**Similar to human chromosome 15 open reading frame 40, pseudogene 2 (C1h15orf40), Rattus norvegicus**

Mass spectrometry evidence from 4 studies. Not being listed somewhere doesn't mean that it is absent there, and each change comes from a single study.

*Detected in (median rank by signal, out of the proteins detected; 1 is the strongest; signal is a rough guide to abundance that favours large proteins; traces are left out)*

- cerebellar white matter; rank 2200 of 4900 (1 study)
- spinal cord; rank 2900 of 7100 (1 study)
- frontal cortex; rank 2600 of 4800 (1 study)
- cerebellum molecular layer; rank 2900 of 5100 (1 study)
- INS-1E cells; rank 6000 of 10000 (1 study)

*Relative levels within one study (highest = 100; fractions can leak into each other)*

- fractions of INS-1E cells: cytoplasm 100, whole 19, membranes 6

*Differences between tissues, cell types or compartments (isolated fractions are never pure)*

- cytoplasm vs total lysate — Rattus norvegicus INS-1E cells — 3.8× higher (n=3)